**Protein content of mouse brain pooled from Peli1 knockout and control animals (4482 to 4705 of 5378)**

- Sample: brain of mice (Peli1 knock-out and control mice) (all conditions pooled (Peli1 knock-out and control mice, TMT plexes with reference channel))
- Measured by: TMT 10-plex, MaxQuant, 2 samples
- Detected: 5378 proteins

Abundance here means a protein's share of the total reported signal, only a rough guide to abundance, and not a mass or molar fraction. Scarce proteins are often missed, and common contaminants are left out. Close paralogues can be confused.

Gene	Abundance (ppm)
Syt11	2.3
Commd1	2.3
Vps37a	2.3
Podxl2	2.3
Cdh5	2.3
Prkch	2.3
Arhgef17	2.3
Smim12	2.3
Apba2	2.3
Usp19	2.3
Creld2	2.3
Ric8b	2.3
Mrpl16	2.3
Oxa1l	2.3
Rbck1	2.3
Crppa	2.3
Lrrc8b	2.3
Tenm3	2.3
Psmg2	2.3
Sf3a2	2.3
Bud31	2.3
Dcun1d3	2.3
Tmed8	2.2
Bola1	2.2
Adissp	2.2
Msmo1	2.2
Fcho2	2.2
Rpap3	2.2
Commd8	2.2
Tns2	2.2
Arhgef1	2.2
Tmem214	2.2
Golga2	2.2
Fdft1	2.2
Golga4	2.2
Islr2	2.2
Klhl22	2.2
Morn4	2.2
Hrg	2.2
Dtx3	2.2
Nup58	2.2
Ldah	2.2
Fastkd2	2.2
Hsd17b7	2.2
Snupn	2.2
Rps6kc1	2.2
Selenot	2.2
Inpp4b	2.2
Ano8	2.2
Prcp	2.2
Ylpm1	2.2
Q3UE31	2.2
Lrrfip2	2.2
Polr2c	2.2
Dnajb14	2.2
Cep290	2.2
Retreg2	2.2
Ttyh2	2.2
Ptgs1	2.2
Phkg1	2.2
Cdk2ap1/Cdk2ap2	2.2
Kctd21	2.2
Slc29a1	2.1
Cdh6	2.1
Garem1	2.1
Myo9a	2.1
Parl	2.1
Itih2	2.1
Prelp	2.1
Cwc27	2.1
Cog4	2.1
F13a1	2.1
Lsm8	2.1
Vasp	2.1
Sun1	2.1
Drd1	2.1
Thumpd3	2.1
Pag1	2.1
Meak7	2.1
Nhp2	2.1
Lbr	2.1
Endog	2.1
Nexn	2.1
Slc7a2	2.1
Dapk3	2.1
Shisa9	2.1
Msh2	2.1
Cog7	2.1
Ythdc2	2.1
Akt1s1	2.1
Fcer1g	2.1
Slc13a5	2.1
Ilvbl	2.1
Cpsf3	2.1
Ngp	2.1
Apoh	2.1
Snx17	2.1
Tbc1d7	2.1
Ndufaf6	2.1
Miga2	2.1
Clic6	2.1
Abcb6	2
Hsd11b1	2
Stx3	2
Ambp	2
Astn2	2
Eeig1	2
Sec23b	2
Arl5a	2
Nat10	2
Fam3c	2
Ccdc85c	2
P0C913	2
Anapc1	2
Luc7l	2
Garnl3	2
Csdc2	2
Serinc3	2
Cpne8	2
Nfyc	2
Rnf13	2
Nubpl	2
Mrps35	2
Dennd11	2
Naprt	2
Ankrd34b	2
Ubxn2b	2
Cenpe	2
Use1	2
Snx19	2
Mrps18b	2
Telo2	2
Rabac1	2
Kxd1	1.9
Gbp3	1.9
Q8VE95	1.9
Triap1	1.9
Eif5a2	1.9
Slc35g2	1.9
Tle5	1.9
Sstr2	1.9
Atg4c	1.9
Nemf	1.9
Megf9	1.9
Ltn1	1.9
Tmem119	1.9
Rtf1	1.9
Slc25a16	1.9
Lima1	1.9
Serpini1	1.9
Mertk	1.9
Cbfb	1.9
Ptpn3	1.9
Cnot4	1.9
Bet1l	1.9
Tbc1d4	1.9
Q9CYI0	1.9
Crybb1	1.9
Yes1	1.9
Dnajb12	1.9
Adgrg1	1.9
Swap70	1.9
Rapgef3	1.9
Pik3r2	1.9
Memo1	1.9
Ube2r2	1.9
Urm1	1.9
Tia1	1.9
Deptor	1.9
Cdkn1b	1.9
Inhca	1.9
Tmem245	1.8
Ubqln4	1.8
Pdzd11	1.8
Foxk1	1.8
Ythdf1	1.8
Ogfrl1	1.8
Cnot10	1.8
Cfap251	1.8
Arhgef6	1.8
Wwp1	1.8
Q8K207	1.8
Saal1	1.8
Psmb10	1.8
Mfap1b/Mfap1a	1.8
Fbxo7	1.8
Prkab1	1.8
Vtn	1.8
Slc39a6	1.8
Psmd10	1.8
Ntmt1	1.8
Spred3	1.8
Tbr1	1.8
Lrrtm2	1.8
Adhfe1	1.8
Tmem132e	1.8
Trhde	1.8
L3mbtl3	1.8
Klc4	1.8
Tceal3	1.8
Dnajc27	1.8
Myl4	1.8
Apcs	1.8
Npepl1	1.8
Slc7a4	1.7
Atrn	1.7
Phf20l1	1.7
R3hcc1	1.7
Dync2i2	1.7
Hspa14	1.7
Larp7	1.7
Slc18a3	1.7
Sat2	1.7
Q8C5K5	1.7
Adcy3	1.7
Als2	1.7
Plppr1	1.7
Spg21	1.7
Elac2	1.7
Ift74	1.7
Tgoln1/Tgoln2	1.7
Otulin	1.7
Pde8a	1.7
Ndufaf8	1.7